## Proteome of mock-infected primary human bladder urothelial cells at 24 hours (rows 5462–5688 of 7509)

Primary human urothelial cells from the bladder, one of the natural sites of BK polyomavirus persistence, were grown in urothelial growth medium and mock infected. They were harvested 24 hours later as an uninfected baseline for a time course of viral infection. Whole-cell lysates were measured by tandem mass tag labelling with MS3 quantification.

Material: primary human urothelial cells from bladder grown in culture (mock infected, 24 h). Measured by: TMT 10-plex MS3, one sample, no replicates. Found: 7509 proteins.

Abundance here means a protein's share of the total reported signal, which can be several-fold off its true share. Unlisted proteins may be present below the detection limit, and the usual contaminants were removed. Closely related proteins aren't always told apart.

| Rank | Gene name | Accession | Description | Abundance (ppm) |
| --- | --- | --- | --- | --- |
| 5462 | CPNE2 | Q96FN4 | Copine-2 | 31 |
| 5463 | ARAF | P10398 | Serine/threonine-protein kinase A-Raf | 31 |
| 5464 | KMT5A | Q9NQR1 | N-lysine methyltransferase KMT5A | 31 |
| 5465 | RMDN2 | Q96LZ7 | Regulator of microtubule dynamics protein 2 | 31 |
| 5466 | ATXN7 | O15265 | Ataxin-7 | 31 |
| 5467 | GSTM2 | P28161 | Glutathione S-transferase Mu 2 | 31 |
| 5468 | GEMIN2 | O14893 | Gem-associated protein 2 | 31 |
| 5469 | ESS2 | Q96DF8 | Splicing factor ESS-2 homolog | 31 |
| 5470 | COPZ1 | F8VVA7 | Coatomer subunit zeta-1 | 31 |
| 5471 | TPRKB | Q9Y3C4 | EKC/KEOPS complex subunit TPRKB | 31 |
| 5472 | ARMCX1 | Q9P291 | Armadillo repeat-containing X-linked protein 1 | 31 |
| 5473 | MCTP2 | Q6DN12 | Multiple C2 and transmembrane domain-containing protein 2 | 31 |
| 5474 | SLC6A15 | Q9H2J7 | Sodium-dependent neutral amino acid transporter B(0)AT2 | 31 |
| 5475 | SLC25A4 | P12235 | ADP/ATP translocase 1 | 31 |
| 5476 | KCTD21 | Q4G0X4 | BTB/POZ domain-containing protein KCTD21 | 31 |
| 5477 | PRUNE2 | Q8WUY3 | Protein prune homolog 2 | 31 |
| 5478 | DPH6 | Q7L8W6 | Diphthine--ammonia ligase | 31 |
| 5479 | DMTN | Q08495 | Dematin | 31 |
| 5480 | MED27 | Q6P2C8 | Mediator of RNA polymerase II transcription subunit 27 | 31 |
| 5481 | RAB3D | O95716 | Ras-related protein Rab-3D | 31 |
| 5482 | SGPP1 | Q9BX95 | Sphingosine-1-phosphate phosphatase 1 | 31 |
| 5483 | LYRM1 | O43325 | LYR motif-containing protein 1 | 31 |
| 5484 | GTF2H4 | Q92759 | General transcription factor IIH subunit 4 | 31 |
| 5485 | SNX25 | Q9H3E2 | Sorting nexin-25 | 31 |
| 5486 | MLXIP | Q9HAP2 | MLX-interacting protein | 30 |
| 5487 | MORC2 | Q9Y6X9 | ATPase MORC2 | 30 |
| 5488 | GHITM | Q9H3K2 | Growth hormone-inducible transmembrane protein | 30 |
| 5489 | GMEB1 | Q9Y692 | Glucocorticoid modulatory element-binding protein 1 | 30 |
| 5490 | MCRS1 | Q96EZ8 | Microspherule protein 1 | 30 |
| 5491 | CAB39L | Q9H9S4 | Calcium-binding protein 39-like | 30 |
| 5492 | MAML1 | Q92585 | Mastermind-like protein 1 | 30 |
| 5493 | ABHD11 | Q8NFV4 | sn-1-specific diacylglycerol lipase ABHD11 | 30 |
| 5494 | DHX32 | Q7L7V1 | Putative pre-mRNA-splicing factor ATP-dependent RNA helicase DHX32 | 30 |
| 5495 | COL6A1 | P12109 | Collagen alpha-1(VI) chain | 30 |
| 5496 | UBE2V2 | Q15819 | Ubiquitin-conjugating enzyme E2 variant 2 | 30 |
| 5497 | TRAF4 | Q9BUZ4 | TNF receptor-associated factor 4 | 30 |
| 5498 | ITFG2 | Q969R8 | KICSTOR complex protein ITFG2 | 30 |
| 5499 | PXK | Q7Z7A4 | PX domain-containing protein kinase-like protein | 30 |
| 5500 | BCORL1 | Q5H9F3 | BCL-6 corepressor-like protein 1 | 30 |
| 5501 | GALNT10 | Q86SR1 | Polypeptide N-acetylgalactosaminyltransferase 10 | 30 |
| 5502 | PPP1R37 | O75864 | Protein phosphatase 1 regulatory subunit 37 | 30 |
| 5503 | GIGYF1 | O75420 | GRB10-interacting GYF protein 1 | 30 |
| 5504 | PAG1 | Q9NWQ8 | Phosphoprotein associated with glycosphingolipid-enriched microdomains 1 | 30 |
| 5505 | COL6A3 | P12111 | Collagen alpha-3(VI) chain | 30 |
| 5506 | TBC1D24 | Q9ULP9 | TBC1 domain family member 24 | 30 |
| 5507 | PRR14L | Q5THK1 | Protein PRR14L | 30 |
| 5508 | ATP5MJ | P56378 | ATP synthase F(0) complex subunit j, mitochondrial | 30 |
| 5509 | ANAPC10 | Q9UM13 | Anaphase-promoting complex subunit 10 | 30 |
| 5510 | FBXW11 | Q9UKB1 | F-box/WD repeat-containing protein 11 | 30 |
| 5511 | FAM76A | Q8TAV0 | Protein FAM76A | 30 |
| 5512 | TRAPPC5 | Q8IUR0 | Trafficking protein particle complex subunit 5 | 30 |
| 5513 | DPY30 | Q9C005 | Protein dpy-30 homolog | 30 |
| 5514 | NIN | Q8N4C6 | Ninein | 30 |
| 5515 | FRMD4A | Q9P2Q2 | FERM domain-containing protein 4A | 30 |
| 5516 | DNAJB14 | Q8TBM8 | DnaJ homolog subfamily B member 14 | 30 |
| 5517 | WDR45B | Q5MNZ6 | WD repeat domain phosphoinositide-interacting protein 3 | 30 |
| 5518 | SEMA4D | Q92854 | Semaphorin-4D | 30 |
| 5519 | TFAP4 | Q01664 | Transcription factor AP-4 | 30 |
| 5520 | MTX3 | Q5HYI7 | Metaxin-3 | 30 |
| 5521 | NBR1 | Q14596 | Next to BRCA1 gene 1 protein | 30 |
| 5522 | BAZ2B | Q9UIF8 | Bromodomain adjacent to zinc finger domain protein 2B | 30 |
| 5523 | CAND2 | O75155 | Cullin-associated NEDD8-dissociated protein 2 | 30 |
| 5524 | ARSA | P15289 | Arylsulfatase A | 30 |
| 5525 | EFCAB7 | A8K855 | EF-hand calcium-binding domain-containing protein 7 | 30 |
| 5526 | MBLAC2 | Q68D91 | Acyl-coenzyme A thioesterase MBLAC2 | 30 |
| 5527 | RHOQ | P17081 | Rho-related GTP-binding protein RhoQ | 30 |
| 5528 | COQ3 | Q9NZJ6 | Ubiquinone biosynthesis O-methyltransferase, mitochondrial | 30 |
| 5529 | TRIM11 | Q96F44 | E3 ubiquitin-protein ligase TRIM11 | 30 |
| 5530 | LZTS2 | Q9BRK4 | Leucine zipper putative tumor suppressor 2 | 30 |
| 5531 | PLEKHM1 | Q9Y4G2 | Pleckstrin homology domain-containing family M member 1 | 30 |
| 5532 | FERRY3 | Q9NQ89 | Ferry endosomal RAB5 effector complex subunit 3 | 30 |
| 5533 | CTSZ | Q9UBR2 | Cathepsin Z | 30 |
| 5534 | CHCHD4 | Q8N4Q1 | Mitochondrial intermembrane space import and assembly protein 40 | 30 |
| 5535 | FGF2 | P09038 | Fibroblast growth factor 2 | 30 |
| 5536 | LMBRD2 | Q68DH5 | G-protein coupled receptor-associated protein LMBRD2 | 30 |
| 5537 | PUS3 | Q9BZE2 | tRNA pseudouridine(38/39) synthase | 30 |
| 5538 | RAD54L2 | Q9Y4B4 | Helicase ARIP4 | 30 |
| 5539 | MYEF2 | Q9P2K5 | Myelin expression factor 2 | 30 |
| 5540 | FBXO9 | Q9UK97 | F-box only protein 9 | 30 |
| 5541 | GALNS | P34059 | N-acetylgalactosamine-6-sulfatase | 30 |
| 5542 | NCOA6 | Q14686 | Nuclear receptor coactivator 6 | 30 |
| 5543 | HEXA | H3BP20 | Beta-hexosaminidase subunit alpha | 30 |
| 5544 | GOLGA7 | Q7Z5G4 | Golgin subfamily A member 7 | 30 |
| 5545 | COMMD7 | Q86VX2 | COMM domain-containing protein 7 | 30 |
| 5546 | SCRN2 | J3QL71 | Secernin-2 | 30 |
| 5547 | PYGO2 | Q9BRQ0 | Pygopus homolog 2 | 30 |
| 5548 | CD40 | P25942 | Tumor necrosis factor receptor superfamily member 5 | 30 |
| 5549 | QSOX2 | Q6ZRP7 | Sulfhydryl oxidase 2 | 30 |
| 5550 | ZNF629 | Q9UEG4 | Zinc finger protein 629 | 30 |
| 5551 | BCL7C | Q8WUZ0 | B-cell CLL/lymphoma 7 protein family member C | 30 |
| 5552 | CHCHD1 | Q96BP2 | Small ribosomal subunit protein mS37 | 30 |
| 5553 | ATF1 | P18846 | Cyclic AMP-dependent transcription factor ATF-1 | 30 |
| 5554 | TMCC1 | O94876 | Transmembrane and coiled-coil domains protein 1 | 30 |
| 5555 | AXL | P30530 | Tyrosine-protein kinase receptor UFO | 30 |
| 5556 | CA12 | O43570 | Carbonic anhydrase 12 | 29 |
| 5557 | LCMT2 | O60294 | tRNA wybutosine-synthesizing protein 4 | 29 |
| 5558 | FAM177A1 | Q8N128 | Protein FAM177A1 | 29 |
| 5559 | RHBDL2 | B7Z1Y9 | Rhomboid-related protein 2, C-terminal fragment | 29 |
| 5560 | FAM204A | Q9H8W3 | Protein FAM204A | 29 |
| 5561 | ABCB6 | Q9NP58 | ATP-binding cassette sub-family B member 6 | 29 |
| 5562 | AP3S1 | Q92572 | AP-3 complex subunit sigma-1 | 29 |
| 5563 | PPP1R8 | Q12972 | Nuclear inhibitor of protein phosphatase 1 | 29 |
| 5564 | JMJD6 | Q6NYC1 | Bifunctional arginine demethylase and lysyl-hydroxylase JMJD6 | 29 |
| 5565 | MCL1 | Q07820 | Induced myeloid leukemia cell differentiation protein Mcl-1 | 29 |
| 5566 | TCF3 | P15923 | Transcription factor E2-alpha | 29 |
| 5567 | TSSC4 | Q9Y5U2 | U5 small nuclear ribonucleoprotein TSSC4 | 29 |
| 5568 | OSGEPL1 | Q9H4B0 | tRNA N6-adenosine threonylcarbamoyltransferase, mitochondrial | 29 |
| 5569 | LRCH3 | Q96II8 | DISP complex protein LRCH3 | 29 |
| 5570 | TRAF3IP1 | Q8TDR0 | TRAF3-interacting protein 1 | 29 |
| 5571 | ABRACL | Q9P1F3 | Costars family protein ABRACL | 29 |
| 5572 | IFT140 | Q96RY7 | Intraflagellar transport protein 140 homolog | 29 |
| 5573 | SMAD3 | P84022 | Mothers against decapentaplegic homolog 3 | 29 |
| 5574 | ORC1 | Q13415 | Origin recognition complex subunit 1 | 29 |
| 5575 | SULT1A1 | P50225 | Sulfotransferase 1A1 | 29 |
| 5576 | MTMR2 | Q13614 | Phosphatidylinositol-3,5-bisphosphate 3-phosphatase MTMR2 | 29 |
| 5577 | FCF1 | Q9Y324 | rRNA-processing protein FCF1 homolog | 29 |
| 5578 | ACAD8 | Q9UKU7 | Isobutyryl-CoA dehydrogenase, mitochondrial | 29 |
| 5579 | SCAMP4 | Q969E2 | Secretory carrier-associated membrane protein 4 | 29 |
| 5580 | THG1L | Q9NWX6 | Probable tRNA(His) guanylyltransferase | 29 |
| 5581 | CAMLG | P49069 | Guided entry of tail-anchored proteins factor CAMLG | 29 |
| 5582 | RNF123 | Q5XPI4 | E3 ubiquitin-protein ligase RNF123 | 29 |
| 5583 | FUNDC2 | Q9BWH2 | FUN14 domain-containing protein 2 | 29 |
| 5584 | PLIN2 | Q99541 | Perilipin-2 | 29 |
| 5585 | ZYG11B | Q9C0D3 | Protein zyg-11 homolog B | 29 |
| 5586 | RNPC3 | Q96LT9 | RNA-binding region-containing protein 3 | 29 |
| 5587 | ANAPC16 | Q96DE5 | Anaphase-promoting complex subunit 16 | 29 |
| 5588 | INIP | Q9NRY2 | SOSS complex subunit C | 29 |
| 5589 | KIAA0040 | Q15053 | Uncharacterized protein KIAA0040 | 29 |
| 5590 | ALS2 | Q96Q42 | Alsin | 29 |
| 5591 | ALPK1 | Q96QP1 | Alpha-protein kinase 1 | 29 |
| 5592 | FSAF1 | Q8NDD1 | 40S small subunit processome assembly factor 1 | 29 |
| 5593 | TRO | Q12816 | Trophinin | 29 |
| 5594 | ACVR1B | P36896 | Activin receptor type-1B | 29 |
| 5595 | DHX40 | Q8IX18 | Probable ATP-dependent RNA helicase DHX40 | 29 |
| 5596 | ARL2BP | Q9Y2Y0 | ADP-ribosylation factor-like protein 2-binding protein | 29 |
| 5597 | RYBP | Q8N488 | RING1 and YY1-binding protein | 29 |
| 5598 | MAEA | E7ESC7 | Macrophage erythroblast attacher | 29 |
| 5599 | GPS2 | Q13227 | G protein pathway suppressor 2 | 29 |
| 5600 | SLC12A8 | A0AV02 | Solute carrier family 12 member 8 | 29 |
| 5601 | KAT2A | Q92830 | Histone acetyltransferase KAT2A | 29 |
| 5602 | MRPL53 | Q96EL3 | Large ribosomal subunit protein mL53 | 29 |
| 5603 | TUSC3 | Q13454 | Dolichyl-diphosphooligosaccharide--protein glycosyltransferase subunit TUSC3 | 29 |
| 5604 | FILIP1 | Q7Z7B0 | Filamin-A-interacting protein 1 | 29 |
| 5605 | GTF2H3 | Q13889 | General transcription factor IIH subunit 3 | 29 |
| 5606 | C19orf25 | Q9UFG5 | UPF0449 protein C19orf25 | 29 |
| 5607 | BUD13 | Q9BRD0 | BUD13 homolog | 29 |
| 5608 | PADI2 | Q9Y2J8 | Protein-arginine deiminase type-2 | 29 |
| 5609 | PTTG1IP | P53801 | Pituitary tumor-transforming gene 1 protein-interacting protein | 29 |
| 5610 | PHYKPL | Q8IUZ5 | 5-phosphohydroxy-L-lysine phospho-lyase | 29 |
| 5611 | SIPA1 | Q96FS4 | Signal-induced proliferation-associated protein 1 | 29 |
| 5612 | KCTD9 | Q7L273 | BTB/POZ domain-containing protein KCTD9 | 29 |
| 5613 | RBPJ | Q06330 | Recombining binding protein suppressor of hairless | 29 |
| 5614 | XPR1 | Q9UBH6 | Solute carrier family 53 member 1 | 29 |
| 5615 | EDEM1 | Q92611 | ER degradation-enhancing alpha-mannosidase-like protein 1 | 29 |
| 5616 | NOPCHAP1 | Q8N5I9 | NOP protein chaperone 1 | 29 |
| 5617 | ZFTRAF1 | P0DTL6 | Zinc finger TRAF-type-containing protein 1 | 29 |
| 5618 | MAGED1 | Q9Y5V3 | Melanoma-associated antigen D1 | 29 |
| 5619 | NARS2 | Q96I59 | Asparaginyl-tRNA synthetase | 29 |
| 5620 | SLFN13 | Q68D06 | Schlafen family member 13 | 29 |
| 5621 | BRD7 | Q9NPI1 | Bromodomain-containing protein 7 | 29 |
| 5622 | UBE3B | Q7Z3V4 | Ubiquitin-protein ligase E3B | 29 |
| 5623 | VHL | P40337 | von Hippel-Lindau disease tumor suppressor | 28 |
| 5624 | HERPUD1 | Q15011 | Homocysteine-responsive endoplasmic reticulum-resident ubiquitin-like domain member 1 protein | 28 |
| 5625 | BORCS8 | Q96FH0 | BLOC-1-related complex subunit 8 | 28 |
| 5626 | CCDC32 | Q9BV29 | Coiled-coil domain-containing protein 32 | 28 |
| 5627 | METAP1D | Q6UB28 | Methionine aminopeptidase 1D, mitochondrial | 28 |
| 5628 | RING1 | Q06587 | E3 ubiquitin-protein ligase RING1 | 28 |
| 5629 | TPM2 | P07951 | Tropomyosin beta chain | 28 |
| 5630 | PANK1 | Q8TE04 | Pantothenate kinase 1 | 28 |
| 5631 | ABLIM3 | O94929 | Actin-binding LIM protein 3 | 28 |
| 5632 | GPN1 | Q9HCN4 | GPN-loop GTPase 1 | 28 |
| 5633 | DEPDC7 | Q96QD5 | DEP domain-containing protein 7 | 28 |
| 5634 | GCAT | O75600 | 2-amino-3-ketobutyrate coenzyme A ligase, mitochondrial | 28 |
| 5635 | ATG4B | Q9Y4P1 | Cysteine protease ATG4B | 28 |
| 5636 | MID1IP1 | Q9NPA3 | Mid1-interacting protein 1 | 28 |
| 5637 | RFK | Q969G6 | Riboflavin kinase | 28 |
| 5638 | CLNS1A | P54105 | Methylosome subunit pICln | 28 |
| 5639 | USP33 | Q8TEY7 | Ubiquitin carboxyl-terminal hydrolase 33 | 28 |
| 5640 | POLR2C | P19387 | DNA-directed RNA polymerase II subunit RPB3 | 28 |
| 5641 | NUDT6 | P53370 | Nucleoside diphosphate-linked moiety X motif 6 | 28 |
| 5642 | ATP5F1D | P30049 | ATP synthase F(1) complex subunit delta, mitochondrial | 28 |
| 5643 | HOMER2 | Q9NSB8 | Homer protein homolog 2 | 28 |
| 5644 | YPEL5 | P62699 | Protein yippee-like 5 | 28 |
| 5645 | ALG1 | Q9BT22 | Chitobiosyldiphosphodolichol beta-mannosyltransferase | 28 |
| 5646 | SAP130 | Q9H0E3 | Histone deacetylase complex subunit SAP130 | 28 |
| 5647 | TBPL1 | P62380 | TATA box-binding protein-like 1 | 28 |
| 5648 | ATP6V1F | Q16864 | V-type proton ATPase subunit F | 28 |
| 5649 | STBD1 | O95210 | Starch-binding domain-containing protein 1 | 28 |
| 5650 | DENND3 | E9PF32 | DENN domain-containing protein 3 | 28 |
| 5651 | C11orf98 | E9PRG8 | Uncharacterized protein C11orf98 | 28 |
| 5652 | WFS1 | O76024 | Wolframin | 28 |
| 5653 | CCDC12 | J3KR35 | Coiled-coil domain-containing protein 12 | 28 |
| 5654 | WDR20 | Q8TBZ3 | WD repeat-containing protein 20 | 28 |
| 5655 | RPS6KB2 | Q9UBS0 | Ribosomal protein S6 kinase beta-2 | 28 |
| 5656 | NUDT15 | Q9NV35 | Nucleotide triphosphate diphosphatase NUDT15 | 28 |
| 5657 | CDS1 | Q92903 | Phosphatidate cytidylyltransferase 1 | 28 |
| 5658 | CFH | P08603 | Complement factor H | 28 |
| 5659 | THAP12 | O43422 | 52 kDa repressor of the inhibitor of the protein kinase | 28 |
| 5660 | FBXO5 | Q9UKT4 | F-box only protein 5 | 28 |
| 5661 | TAPT1 | Q6NXT6 | Transmembrane anterior posterior transformation protein 1 homolog | 28 |
| 5662 | HIRIP3 | Q9BW71 | HIRA-interacting protein 3 | 28 |
| 5663 | KDM6A | F8W8R6 | Lysine-specific demethylase 6A | 28 |
| 5664 | STEEP1 | Q9H5V9 | STING ER exit protein | 28 |
| 5665 | SNX16 | P57768 | Sorting nexin-16 | 28 |
| 5666 | HSCB | Q8IWL3 | Iron-sulfur cluster co-chaperone protein HscB | 28 |
| 5667 | FHL3 | Q13643 | Four and a half LIM domains protein 3 | 28 |
| 5668 | DCAF16 | Q9NXF7 | DDB1- and CUL4-associated factor 16 | 28 |
| 5669 | RABGGTB | P53611 | Geranylgeranyl transferase type-2 subunit beta | 28 |
| 5670 | SSNA1 | O43805 | Microtubule nucleation factor SSNA1 | 28 |
| 5671 | SSH2 | F5H527 | Protein phosphatase Slingshot homolog 2 | 28 |
| 5672 | EFCAB14 | O75071 | EF-hand calcium-binding domain-containing protein 14 | 28 |
| 5673 | SEC14L1 | Q92503 | SEC14-like protein 1 | 28 |
| 5674 | FOXJ3 | Q9UPW0 | Forkhead box protein J3 | 28 |
| 5675 | EMC4 | Q5J8M3 | ER membrane protein complex subunit 4 | 28 |
| 5676 | ASXL2 | Q76L83 | Putative Polycomb group protein ASXL2 | 28 |
| 5677 | INO80 | Q9ULG1 | Chromatin-remodeling ATPase INO80 | 28 |
| 5678 | FAM47A | Q5JRC9 | Protein FAM47A | 28 |
| 5679 | PCTP | Q9UKL6 | Phosphatidylcholine transfer protein | 28 |
| 5680 | LDB1 | Q86U70 | LIM domain-binding protein 1 | 28 |
| 5681 | NLRP1 | Q9C000 | NACHT, LRR and PYD domains-containing protein 1 | 28 |
| 5682 | POSTN | Q15063 | Periostin | 28 |
| 5683 | PHAF1 | Q9BSU1 | Phagosome assembly factor 1 | 28 |
| 5684 | MACC1 | Q6ZN28 | Metastasis-associated in colon cancer protein 1 | 28 |
| 5685 | SPRYD7 | Q5W111 | SPRY domain-containing protein 7 | 28 |
| 5686 | CCNA2 | P20248 | Cyclin-A2 | 28 |
| 5687 | TRAPPC2L | Q9UL33 | Trafficking protein particle complex subunit 2-like protein | 28 |
| 5688 | SIKE1 | Q9BRV8 | Suppressor of IKBKE 1 | 28 |